== SBDS – Ribosome maturation protein SBDS in Sus scrofa ==

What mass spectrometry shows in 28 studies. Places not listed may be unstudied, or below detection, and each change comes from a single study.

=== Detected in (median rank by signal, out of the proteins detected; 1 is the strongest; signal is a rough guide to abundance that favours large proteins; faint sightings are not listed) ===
- left atrium | #930 of 5200 (1 study)
- left ventricle | #930 of 5000 (1 study)
- right ventricle | #940 of 5000 (1 study)
- endometrium | #970 of 5100 (1 study)
- right atrium | #1100 of 5200 (1 study)
- lung | #770 of 2800 (2 studies, 360 to 1200)
- small intestine submucosa | #540 of 1300 (1 study)
- pancreatic ductal organoids | #1300 of 8300 (1 study)
- pituitary gland | #1300 of 6400 (1 study)
- skeletal muscle | #880 of 3000 (1 study)
- cerebral cortex | #1100 of 4600 (1 study)
- pancreas | #1300 of 6500 (2 studies, 900 to 1800)
- breast | #800 of 2200 (1 study)
- longissimus dorsi muscle | #1200 of 5100 (1 study)
- kidney | #1000 of 3300 (1 study)
- lung | #1200 of 4200 (2 studies, 1100 to 1300)
- lung lower lobe | #1100 of 3200 (1 study)
- liver | #1400 of 5600 (1 study)
- lung upper lobe | #1100 of 2900 (1 study)
- caudate nucleus | #1500 of 5100 (1 study)
- peripheral blood mononuclear cells | #1300 of 2800 (1 study)
- jejunum (Sus scrofa domesticus with Porcine epidemic diarrhea virus) | #840 of 1300 (1 study)
- IPEC-J2 cells (Sus scrofa with Salmonella enterica) | #1100 of 2100 (1 study)
- fermented sausage (Sus scrofa with Lactococcus lactis) | #1100 of 1900 (1 study)
- granulosa cells | #1600 of 3700 (2 studies, 1200 to 2100)
- anterior pituitary cells | #2200 of 6400 (1 study)
- airway leukocytes | #1500 of 2400 (1 study)
- IPEC-J2 cells | #1400 of 2000 (1 study)
- duodenum | #2100 of 3500 (1 study)
- heart left ventricle | #2200 of 3500 (1 study)
- ileum | #2200 of 3300 (1 study)

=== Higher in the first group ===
- 240 days vs 60 days of age — backfat of Ningxiang barrow pigs — 1.3x (n=3)
- 6 months vs 0 months old, large-body Lijiang pigs — longissimus dorsi muscle of large-body Lijiang pigs — 2.6x (n=3)
- 6 months vs 0 months old, small-body Lijiang pigs — longissimus dorsi muscle of small-body Lijiang pigs — 2.7x (n=3)

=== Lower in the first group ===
- Duchenne muscular dystrophy model (DMD exon 52 deletion) vs wild type — skeletal muscle (tibialis cranialis) of 3.5-month-old pigs — 1.6x (n=3)